Talose

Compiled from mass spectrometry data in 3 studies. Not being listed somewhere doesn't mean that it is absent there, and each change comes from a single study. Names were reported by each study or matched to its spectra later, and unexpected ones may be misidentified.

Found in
• cultured cells (Beauveria bassiana) | 1 study
• larva (Duponchelia fovealis) | 1 study
• larva (Duponchelia fovealis with Beauveria bassiana) | 1 study
• wine (Vitis vinifera) | 1 study